Title: Pim2 – Serine/threonine-protein kinase pim-2, Mus musculus

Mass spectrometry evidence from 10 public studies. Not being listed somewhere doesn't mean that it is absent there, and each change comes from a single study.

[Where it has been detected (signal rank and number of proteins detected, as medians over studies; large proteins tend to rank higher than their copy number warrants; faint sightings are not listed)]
CD8+ T cells  #4000 of 7300 (2 studies, 3900 to 4100)
Th2 cells  #4900 of 7200 (1 study)

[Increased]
splenic CD23+ B cells from mice, purified and stimulated in vitro; TLR9 ligand added vs none, in wild-type B cells stimulated with anti-IgM and anti-CD40: 2.3-fold (n=4)
splenic CD23+ B cells from mice, purified and stimulated in vitro; TLR9 ligand added vs none, in Rock1 knockout B cells stimulated with anti-IgM and anti-CD40: 2.4-fold (n=4)
primary CD4+ T cells from mice transduced with an empty vector; CD3/CD28 activation for 24 h vs non-stimulated, empty vector: quantified only in Control 24 h (n=4)
CD8+ T cells from wild-type mice; CD3/CD28 stimulation for 48 h vs not stimulated, Foxk1 knockout: quantified only in KO 48 h (n=4)
mouse embryonic stem cell-derived gastruloids; 48 h vs 0 h: 6.9-fold (n=3)
mouse embryonic stem cell-derived gastruloids; 72 h vs 0 h: 4-fold (n=3)
mouse embryonic stem cell-derived gastruloids; 96 h vs 0 h: quantified only in 96 h (n=3)
medium conditioned for 24 h by gonadal white adipose tissue adipocytes from high-fat-diet-fed mice; medium from Atg7 knockout adipocytes vs medium from wild type adipocytes, both on high-fat diet: 3.3-fold (n=4)

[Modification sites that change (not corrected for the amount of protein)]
S70 phosphorylation (Q62070): mouse Ba/F3 pro-B cells expressing JAK2; EPO vs untreated, wild-type JAK2: 2.8-fold higher (n=4)
S70 phosphorylation (Q62070): mouse Ba/F3 pro-B cells expressing JAK2; ruxolitinib and EPO vs EPO alone, wild-type JAK2: 3.8-fold lower (n=4)
S70 phosphorylation (Q62070): mouse embryonic stem cells (E14TG2a) differentiated towards epiblast-like cells; 72 h of epiblast-like cell induction vs untreated: quantified only in 72 h (n=4)
T74 phosphorylation (Q62070): mouse Ba/F3 pro-B cells expressing JAK2; JAK2 V617F vs wild-type JAK2, both untreated: 2.1-fold lower (n=4)
T74 phosphorylation (Q62070): mouse Ba/F3 pro-B cells expressing JAK2; EPO vs untreated, wild-type JAK2: 2.2-fold higher (n=4)
T74 phosphorylation (Q62070): mouse Ba/F3 pro-B cells expressing JAK2; ruxolitinib and EPO vs EPO alone, wild-type JAK2: 5.1-fold lower (n=4)
T74 phosphorylation (Q62070): mouse embryonic stem cells (E14TG2a) differentiated towards epiblast-like cells; 72 h of epiblast-like cell induction vs untreated: quantified only in 72 h (n=4)